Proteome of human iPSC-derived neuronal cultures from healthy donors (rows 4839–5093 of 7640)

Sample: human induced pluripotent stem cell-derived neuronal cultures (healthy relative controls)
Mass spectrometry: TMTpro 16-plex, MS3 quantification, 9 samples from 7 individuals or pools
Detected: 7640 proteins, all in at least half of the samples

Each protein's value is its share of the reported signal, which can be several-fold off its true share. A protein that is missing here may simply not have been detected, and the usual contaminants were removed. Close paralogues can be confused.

Plasma alpha-L-fucosidase (FUCA2): 32 ppm; Large ribosomal subunit protein bL9m (MRPL9): 32 ppm; Guanylate cyclase soluble subunit alpha-2 (GUCY1A2): 32 ppm; VWFA and cache domain-containing protein 1 (CACHD1): 32 ppm; Small ribosomal subunit protein uS11m (MRPS11): 32 ppm; DNA-binding protein RFX5 (RFX5): 32 ppm; ADP-dependent glucokinase (ADPGK): 32 ppm; Ribosomal protein S6 kinase alpha-5 (RPS6KA5): 32 ppm; Mitochondrial dynamics protein MIEF1 (MIEF1): 32 ppm; Ubiquitin-conjugating enzyme E2 E1 (UBE2E1): 32 ppm; Mitochondrial protein C2orf69 (C2orf69): 32 ppm; Zinc finger protein 141 (ZNF141): 32 ppm; GPI-anchor transamidase component PIGU (PIGU): 32 ppm; F-BAR and double SH3 domains protein 2 (FCHSD2): 32 ppm; Calcium/calmodulin-dependent protein kinase type 1D (CAMK1D): 32 ppm; Chromogranin-A (CHGA): 32 ppm; Protein phosphatase 1 regulatory subunit 14C (PPP1R14C): 32 ppm; Vacuolar protein sorting-associated protein 41 homolog (VPS41): 32 ppm; Nucleolus and neural progenitor protein (NEPRO): 32 ppm; Probable ATP-dependent RNA helicase DDX56 (DDX56): 32 ppm; Transcription factor Sp3 (SP3): 32 ppm; Stromal cell-derived factor 2-like protein 1 (SDF2L1): 32 ppm; tRNA (guanine(10)-N(2))-methyltransferase TRMT11 (TRMT11): 32 ppm; Ubiquitin-like protein 5 (UBL5): 32 ppm; Macoilin (MACO1): 32 ppm; Protein max (MAX): 32 ppm; Guanine nucleotide-binding protein subunit alpha-12 (GNA12): 32 ppm; GPI-anchor transamidase (PIGK): 32 ppm; Phosphoenolpyruvate carboxykinase [GTP], mitochondrial (PCK2): 32 ppm; Fumarylacetoacetase (FAH): 32 ppm.
DNA polymerase alpha subunit B (POLA2): 32 ppm; HIRA-interacting protein 3 (HIRIP3): 32 ppm; DNA primase large subunit (PRIM2): 32 ppm; Basement membrane-specific heparan sulfate proteoglycan core protein (HSPG2): 32 ppm; Vacuolar protein sorting-associated protein 72 homolog (VPS72): 32 ppm; N-alpha-acetyltransferase 38, NatC auxiliary subunit (NAA38): 32 ppm; Microsomal glutathione S-transferase 1 (MGST1): 32 ppm; NAD-dependent protein deacetylase sirtuin-3, mitochondrial (SIRT3): 32 ppm; Kin of IRRE-like protein 1 (KIRREL1): 32 ppm; Inosine-5'-monophosphate dehydrogenase 1 (IMPDH1): 32 ppm; NEDD4-like E3 ubiquitin-protein ligase WWP2 (WWP2): 32 ppm; FERM, ARHGEF and pleckstrin domain-containing protein 2 (FARP2): 32 ppm; Coiled-coil domain-containing protein 127 (CCDC127): 32 ppm; Transcription factor p65 (RELA): 32 ppm; Transcriptional repressor NF-X1 (NFX1): 32 ppm; Mediator of RNA polymerase II transcription subunit 13 (MED13): 32 ppm; Geranylgeranyl transferase type-1 subunit beta (PGGT1B): 32 ppm; RPA-interacting protein (RPAIN): 32 ppm; Thiosulfate sulfurtransferase (TST): 32 ppm; Probable RNA-binding protein EIF1AD (EIF1AD): 32 ppm; AP-1 complex subunit sigma-1A (AP1S1): 32 ppm; Estradiol 17-beta-dehydrogenase 11 (HSD17B11): 32 ppm; Large ribosomal subunit protein uL24m (MRPL24): 32 ppm; Target of rapamycin complex subunit LST8 (MLST8): 32 ppm; Armadillo repeat-containing X-linked protein 2 (ARMCX2): 32 ppm; Telomeric repeat-binding factor 1 (TERF1): 32 ppm; Carbonic anhydrase-related protein (CA8): 32 ppm; Ubiquitin-conjugating enzyme E2 D2 (UBE2D2): 32 ppm; Prostaglandin reductase 3 (PTGR3): 31 ppm; CDKN2AIP N-terminal-like protein (CDKN2AIPNL): 31 ppm.
Mitogen-activated protein kinase 9 (MAPK9): 31 ppm; Phenylalanine--tRNA ligase, mitochondrial (FARS2): 31 ppm; FYVE, RhoGEF and PH domain-containing protein 3 (FGD3): 31 ppm; Ubiquitin-ribosomal protein eS31 fusion protein (RPS27A): 31 ppm; Transcription factor 12 (TCF12): 31 ppm; Sarcosine dehydrogenase, mitochondrial (SARDH): 31 ppm; Deoxyhypusine hydroxylase (DOHH): 31 ppm; Protein spinster homolog 1 (SPNS1): 31 ppm; Protein SSXT (SS18): 31 ppm; Pre-rRNA-processing protein TSR2 homolog (TSR2): 31 ppm; Receptor expression-enhancing protein 6 (REEP6): 31 ppm; BolA-like protein 2 (BOLA2): 31 ppm; Beta-glucuronidase (GUSB): 31 ppm; Transmembrane protein 120A (TMEM120A): 31 ppm; Alpha/beta hydrolase domain-containing protein 17B (ABHD17B): 31 ppm; Protein arginine N-methyltransferase 7 (PRMT7): 31 ppm; Inverted formin-2 (INF2): 31 ppm; RING finger and SPRY domain-containing protein 1 (RSPRY1): 31 ppm; Ral guanine nucleotide dissociation stimulator-like 2 (RGL2): 31 ppm; G protein-coupled receptor kinase 6 (GRK6): 31 ppm; CCR4-NOT transcription complex subunit 4 (CNOT4): 31 ppm; Annexin A11 (ANXA11): 31 ppm; Complexin-1 (CPLX1): 31 ppm; Protein numb homolog (NUMB): 31 ppm; FUN14 domain-containing protein 2 (FUNDC2): 31 ppm; THAP domain-containing protein 11 (THAP11): 31 ppm; Mediator of RNA polymerase II transcription subunit 4 (MED4): 31 ppm; Short-chain specific acyl-CoA dehydrogenase, mitochondrial (ACADS): 31 ppm; WD repeat-containing protein 35 (WDR35): 31 ppm; Translocon-associated protein subunit delta (SSR4): 31 ppm.
Histone deacetylase 8 (HDAC8): 31 ppm; Probable ATP-dependent RNA helicase DHX35 (DHX35): 31 ppm; Rap guanine nucleotide exchange factor 6 (RAPGEF6): 31 ppm; Sterol O-acyltransferase 1 (SOAT1): 31 ppm; Protein kinase C delta type (PRKCD): 31 ppm; FH1/FH2 domain-containing protein 3 (FHOD3): 31 ppm; Matrix metalloproteinase-15 (MMP15): 31 ppm; Protein angel homolog 2 (ANGEL2): 31 ppm; Kinesin-like protein KIF13A (KIF13A): 31 ppm; RanBP-type and C3HC4-type zinc finger-containing protein 1 (RBCK1): 31 ppm; Adaptin ear-binding coat-associated protein 2 (NECAP2): 31 ppm; Zinc finger protein 800 (ZNF800): 31 ppm; Nuclear exosome regulator NRDE2 (NRDE2): 31 ppm; Protein jagunal homolog 1 (JAGN1): 31 ppm; NF-kappa-B inhibitor-interacting Ras-like protein 1 (NKIRAS1): 31 ppm; SH3 domain-binding glutamic acid-rich-like protein 2 (SH3BGRL2): 31 ppm; DNA polymerase epsilon catalytic subunit A (POLE): 31 ppm; tRNA-splicing endonuclease subunit Sen15 (TSEN15): 31 ppm; Protein transport protein Sec24D (SEC24D): 31 ppm; 18S rRNA (guanine-N(7))-methyltransferase (BUD23): 31 ppm; Protein SCO2 homolog, mitochondrial (SCO2): 31 ppm; Neutral amino acid transporter A (SLC1A4): 31 ppm; Pyrroline-5-carboxylate reductase 3 (PYCR3): 31 ppm; NAD-dependent protein deacylase sirtuin-6 (SIRT6): 31 ppm; Nonsense-mediated mRNA decay factor SMG9 (SMG9): 31 ppm; Phospholysine phosphohistidine inorganic pyrophosphate phosphatase (LHPP): 30 ppm; Protein PET100 homolog, mitochondrial (PET100): 30 ppm; Ubiquitin carboxyl-terminal hydrolase 25 (USP25): 30 ppm; Putative nucleotidyltransferase MAB21L1 (MAB21L1): 30 ppm; Mitogen-activated protein kinase 11 (MAPK11): 30 ppm.
Protein HID1 (HID1): 30 ppm; Transmembrane prolyl 4-hydroxylase (P4HTM): 30 ppm; Ribosome assembly protein METTL17, mitochondrial (METTL17): 30 ppm; DNA damage-binding protein 2 (DDB2): 30 ppm; Serine/threonine-protein kinase 10 (STK10): 30 ppm; Zinc finger CCCH-type antiviral protein 1 (ZC3HAV1): 30 ppm; POU domain, class 3, transcription factor 3 (POU3F3): 30 ppm; Proline-rich protein 3 (PRR3): 30 ppm; tRNA (guanine-N(7)-)-methyltransferase (METTL1): 30 ppm; Ragulator complex protein LAMTOR3 (LAMTOR3): 30 ppm; Pituitary tumor-transforming gene 1 protein-interacting protein (PTTG1IP): 30 ppm; Basal cell adhesion molecule (BCAM): 30 ppm; Nuclear distribution protein nudE homolog 1 (NDE1): 30 ppm; Bcl2-associated agonist of cell death (BAD): 30 ppm; Protein DOP1B (DOP1B): 30 ppm; PTB domain-containing engulfment adapter protein 1 (GULP1): 30 ppm; Zinc finger protein 711 (ZNF711): 30 ppm; BTB/POZ domain-containing protein KCTD15 (KCTD15): 30 ppm; Protein-lysine N-trimethyltransferase SMYD5 (SMYD5): 30 ppm; TATA-box-binding protein (TBP): 30 ppm; Protein archease (ZBTB8OS): 30 ppm; 2-amino-3-ketobutyrate coenzyme A ligase, mitochondrial (GCAT): 30 ppm; Netrin-1 (NTN1): 30 ppm; Tectonin beta-propeller repeat-containing protein 1 (TECPR1): 30 ppm; Cyclin-dependent kinase inhibitor 1C (CDKN1C): 30 ppm; Protein TASOR 2 (TASOR2): 30 ppm; Ligand-dependent nuclear receptor corepressor-like protein (LCORL): 30 ppm; ARL14 effector protein (ARL14EP): 30 ppm; Transmembrane protein 128 (TMEM128): 30 ppm; Glucose-fructose oxidoreductase domain-containing protein 2 (GFOD2): 30 ppm.
UPF0690 protein C1orf52 (C1orf52): 30 ppm; Transmembrane emp24 domain-containing protein 1 (TMED1): 30 ppm; Collagen alpha-1(II) chain (COL2A1): 30 ppm; SLAIN motif-containing protein 2 (SLAIN2): 30 ppm; CWF19-like protein 2 (CWF19L2): 30 ppm; Kelch-like protein 11 (KLHL11): 30 ppm; Protein tweety homolog 1 (TTYH1): 30 ppm; Sodium/potassium-transporting ATPase subunit beta-2 (ATP1B2): 30 ppm; KH homology domain-containing protein 4 (KHDC4): 30 ppm; NADH-ubiquinone oxidoreductase chain 1 (MT-ND1): 30 ppm; Kinesin-like protein KIF22 (KIF22): 30 ppm; IQ calmodulin-binding motif-containing protein 1 (IQCB1): 30 ppm; Bifunctional 3'-5' exonuclease/ATP-dependent helicase WRN (WRN): 30 ppm; Nuclear envelope pore membrane protein POM 121 (POM121): 30 ppm; Ras-related protein Rab-4A (RAB4A): 30 ppm; Mitotic deacetylase-associated SANT domain protein (MIDEAS): 30 ppm; SAGA-associated factor 29 (SGF29): 30 ppm; Protein zwilch homolog (ZWILCH): 30 ppm; Transcriptional enhancer factor TEF-1 (TEAD1): 30 ppm; Glucocorticoid-induced transcript 1 protein (GLCCI1): 30 ppm; Protein tweety homolog 3 (TTYH3): 29 ppm; Protein YIPF5 (YIPF5): 29 ppm; Coiled-coil domain-containing protein 174 (CCDC174): 29 ppm; Zinc finger protein 414 (ZNF414): 29 ppm; Intraflagellar transport protein 88 homolog (IFT88): 29 ppm; Protein C-mannosyl-transferase DPY19L1 (DPY19L1): 29 ppm; NADH-ubiquinone oxidoreductase chain 2 (MT-ND2): 29 ppm; Serine/threonine-protein phosphatase 2B catalytic subunit beta isoform (PPP3CB): 29 ppm; Thialysine N-epsilon-acetyltransferase (SAT2): 29 ppm; Clavesin-1 (CLVS1): 29 ppm.
RNA-binding protein 45 (RBM45): 29 ppm; Ubiquitin-associated domain-containing protein 2 (UBAC2): 29 ppm; Small ubiquitin-related modifier 3 (SUMO3): 29 ppm; TSC22 domain family protein 4 (TSC22D4): 29 ppm; Gamma-tubulin complex component 4 (TUBGCP4): 29 ppm; Lethal(3)malignant brain tumor-like protein 3 (L3MBTL3): 29 ppm; Pre-mRNA-splicing factor SLU7 (SLU7): 29 ppm; AN1-type zinc finger protein 6 (ZFAND6): 29 ppm; Ubiquitin-conjugating enzyme E2 D1 (UBE2D1): 29 ppm; DNA-directed RNA polymerases I and III subunit RPAC1 (POLR1C): 29 ppm; DENN domain-containing protein 4B (DENND4B): 29 ppm; Four and a half LIM domains protein 3 (FHL3): 29 ppm; E3 ubiquitin/ISG15 ligase TRIM25 (TRIM25): 29 ppm; Anoctamin-10 (ANO10): 29 ppm; Retinitis pigmentosa 9 protein (RP9): 29 ppm; Ankyrin repeat domain-containing protein 54 (ANKRD54): 29 ppm; Neurexin-2 (NRXN2): 29 ppm; Regulator of G-protein signaling 12 (RGS12): 29 ppm; BBSome complex member BBS2 (BBS2): 29 ppm; TAF5-like RNA polymerase II p300/CBP-associated factor-associated factor 65 kDa subunit 5L (TAF5L): 29 ppm; ADP-ribosylation factor-like protein 15 (ARL15): 29 ppm; ATP-binding cassette sub-family C member 4 (ABCC4): 29 ppm; E3 ubiquitin-protein ligase RNF220 (RNF220): 29 ppm; Acyl-CoA:lysophosphatidylglycerol acyltransferase 1 (LPGAT1): 29 ppm; Caytaxin (ATCAY): 29 ppm; DISP complex protein LRCH3 (LRCH3): 29 ppm; Rho guanine nucleotide exchange factor 17 (ARHGEF17): 29 ppm; Kynurenine--oxoglutarate transaminase 1 (KYAT1): 29 ppm; Ubiquitin carboxyl-terminal hydrolase MINDY-3 (MINDY3): 29 ppm; Centrosomal protein of 112 kDa (CEP112): 29 ppm.
Protein arginine N-methyltransferase 2 (PRMT2): 29 ppm; Kinesin-like protein KIF23 (KIF23): 29 ppm; Mitogen-activated protein kinase kinase kinase 4 (MAP3K4): 29 ppm; Transmembrane protein 201 (TMEM201): 29 ppm; Neuronal vesicle trafficking-associated protein 2 (NSG2): 29 ppm; Death-associated protein 1 (DAP): 28 ppm; NAD-dependent protein deacylase sirtuin-5, mitochondrial (SIRT5): 28 ppm; tRNA (cytosine(72)-C(5))-methyltransferase NSUN6 (NSUN6): 28 ppm; Regulator of G-protein signaling 3 (RGS3): 28 ppm; RNA binding motif protein, X-linked-like-1 (RBMXL1): 28 ppm; Roundabout homolog 3 (ROBO3): 28 ppm; Iron-sulfur cluster assembly factor IBA57, mitochondrial (IBA57): 28 ppm; Zinc finger protein 260 (ZNF260): 28 ppm; Sorting nexin-25 (SNX25): 28 ppm; UPF0449 protein C19orf25 (C19orf25): 28 ppm; Serine/threonine-protein phosphatase PP1-gamma catalytic subunit (PPP1CC): 28 ppm; Cytochrome c oxidase assembly factor 4 homolog, mitochondrial (COA4): 28 ppm; Presenilin-associated rhomboid-like protein, mitochondrial (PARL): 28 ppm; Tetraspanin-15 (TSPAN15): 28 ppm; KAT8 regulatory NSL complex subunit 2 (KANSL2): 28 ppm; Neuronal growth regulator 1 (NEGR1): 28 ppm; Sodium/calcium exchanger 2 (SLC8A2): 28 ppm; Cytochrome c oxidase subunit 6C (COX6C): 28 ppm; Autophagy-related protein 13 (ATG13): 28 ppm; Mitochondrial amidoxime-reducing component 1 (MTARC1): 28 ppm; Fibroblast growth factor 13 (FGF13): 28 ppm; Large ribosomal subunit protein bL17m (MRPL17): 28 ppm; Kinetochore protein Spc24 (SPC24): 28 ppm; Sodium/hydrogen exchanger 6 (SLC9A6): 28 ppm; Guanine nucleotide-binding protein G(I)/G(S)/G(O) subunit gamma-3 (GNG3): 28 ppm.
Zinc finger FYVE domain-containing protein 9 (ZFYVE9): 28 ppm; SWI/SNF-related matrix-associated actin-dependent regulator of chromatin subfamily A-like protein 1 (SMARCAL1): 28 ppm; Glutamine and serine-rich protein 1 (QSER1): 28 ppm; Ceramide synthase 1 (CERS1): 28 ppm; Pirin (PIR): 28 ppm; Methylmalonyl-CoA epimerase, mitochondrial (MCEE): 28 ppm; WASH complex subunit 3 (WASHC3): 28 ppm; Coiled-coil domain-containing protein 85C (CCDC85C): 28 ppm; PHD finger protein 12 (PHF12): 28 ppm; [Pyruvate dehydrogenase (acetyl-transferring)] kinase isozyme 3, mitochondrial (PDK3): 28 ppm; Endoplasmic reticulum-Golgi intermediate compartment protein 2 (ERGIC2): 28 ppm; Cyclin-dependent kinase 2-interacting protein (CINP): 28 ppm; Heat shock 70 kDa protein 1-like (HSPA1L): 28 ppm; H(+)/Cl(-) exchange transporter 3 (CLCN3): 28 ppm; Bifunctional peptidase and (3S)-lysyl hydroxylase JMJD7 (JMJD7): 28 ppm.